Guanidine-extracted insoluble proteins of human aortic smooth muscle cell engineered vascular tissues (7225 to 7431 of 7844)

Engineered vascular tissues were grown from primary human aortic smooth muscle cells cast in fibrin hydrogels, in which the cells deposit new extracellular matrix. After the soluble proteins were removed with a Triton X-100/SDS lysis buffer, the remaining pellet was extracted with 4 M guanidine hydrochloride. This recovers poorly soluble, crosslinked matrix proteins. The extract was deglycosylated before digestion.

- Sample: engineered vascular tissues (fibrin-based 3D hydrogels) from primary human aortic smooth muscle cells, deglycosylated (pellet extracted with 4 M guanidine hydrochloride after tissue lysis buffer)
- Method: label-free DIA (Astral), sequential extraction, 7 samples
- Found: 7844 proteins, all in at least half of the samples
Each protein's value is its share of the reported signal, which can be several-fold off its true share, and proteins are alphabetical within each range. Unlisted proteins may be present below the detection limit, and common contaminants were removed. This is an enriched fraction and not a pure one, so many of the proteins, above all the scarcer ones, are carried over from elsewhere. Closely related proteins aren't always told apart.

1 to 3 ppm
ABRAXAS1; ABTB2; ACTR5; ADA; ADAMTS14; ADCK1; AKIP1; AMACR; AMMECR1L; ANKS3; ANO8; APBB1IP; ARRB2; ARRDC3; ARVCF; ASB6; ATF6; BDNF; BID; BMAL1; BRMS1.
CAAP1; CAPS; CARMIL2; CASC3; CCDC102A; CCP110; CD9; CEMIP2; CEP104; CEP112; CEP78; CHKA; CHST11; CHURC1; CLIP3; CNNM2; COA5; COL6A6; COLEC11; COQ3; COX18.
CRACD; CSF1; CYB561A3; DAG1; DDX60L; DFFB; DLG4; DNAJC17; DPY30; DTD2; E2F3; ELL2; ENPP1; ENSA; ENTPD7; ERO1B; ETNK1; FAM32A; FBXO44; FGFR1OP2; FICD.
FNBP1L; GAB1; GATC; GCSH; GDF11; GLCCI1; GNPTAB; GPAT3; GSTA4; GUSB; HERC5; HERPUD1; HHIPL1; HMGCR; HSD17B14; HUS1; IQCE; IQGAP3; IRF6; ITGA6; KATNIP.
KDM3A; KDM8; KIAA0513; KIAA1191; KLHL20; KPNA5; LRRC1; LRRC42; MAP3K5; MARCHF6; MED15; MEF2A; MEX3C; MICOS10; MIGA2; MMGT1; MRNIP; MRPL30; MRPL52; MRPS33; MTFR1.
NATD1; NCCRP1; NDFIP1; NDP; NDUFB11; NDUFB6; NEIL2; NFYC; NLGN4Y; NOVA1; NSD1; NTM; NUDT18; OMA1; ORC2; PCSK5; PDCD7; PEX13; PHACTR2; PHC1; PHF11.
PIAS2; PLEKHA8; POLI; PRKRIP1; PRMT2; PSG4; PTPRB; PYM1; RBM43; RECK; RFXANK; RNF6; RNPEPL1; RPP40; RTL8B; RUBCN; RWDD2B; SAMD4B; SAT2; SEMA4B; SERPINI1.
SETD9; SFXN2; SGMS2; SGTB; SLC22A23; SLC30A5; SLC35G2; SLC36A1; SLC37A4; SLC38A5; SLF2; SMUG1; SOS2; SPRY4; SRA1; STIMATE; STN1; STRA6; STRBP; STX16; SVIP.
TACC1; TAF6; TBC1D4; TCN2; TDP1; TDRKH; TMEM260; TMEM65; TMTC2; TMTC4; TNFAIP1; TNFRSF10D; TOMM5; TOP3A; TOR2A; TRIM34; TRMT2B; TRMT61B; TRUB2; TSEN54; TTC7A.
TYSND1; UQCC2; USF1; USP20; VDR; VMA21; XBP1; ZBTB17; ZC3H10; ZFP36L2; ZFP90; ZMYM1; ZNF146; ZNF25; ZNF428; ZNF48; ZNF518B; ZNF562.